Kinase target engagement by 100 nM midostaurin in human MV4-11 cells, measured by XO44 probe competition

Midostaurin is a staurosporine-derived multi-kinase inhibitor approved for FLT3-mutated acute myeloid leukemia. MV4-11 cells carry a FLT3 internal tandem duplication. Cells were pretreated with the drug and then labelled with the covalent ATP-site probe XO44, and probe-labelled kinases were enriched and quantified. A kinase whose probe labelling falls after drug pretreatment is one the drug occupies inside the cell.

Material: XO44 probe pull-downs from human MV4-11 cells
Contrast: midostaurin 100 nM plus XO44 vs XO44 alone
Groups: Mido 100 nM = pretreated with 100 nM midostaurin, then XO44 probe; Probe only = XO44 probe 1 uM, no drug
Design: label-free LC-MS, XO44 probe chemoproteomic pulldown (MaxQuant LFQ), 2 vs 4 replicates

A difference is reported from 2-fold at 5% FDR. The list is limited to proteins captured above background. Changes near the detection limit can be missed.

Of 213 proteins tested, none was higher and 4 lower in “Mido 100 nM” than in “Probe only”.

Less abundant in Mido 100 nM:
MARK2, Serine/threonine-protein kinase MARK2	5.6x, 2/2 agree
AURKB, Aurora kinase B	4.2x, 2/2 agree
CAMK2D, Calcium/calmodulin-dependent protein kinase type II subunit delta	2.7x, 2/2 agree
AURKA, Aurora kinase A	2.3x, 2/2 agree

At this dose, reduced probe labelling is clearest for MARK2, followed by Aurora kinase B, CaMKII delta and Aurora kinase A.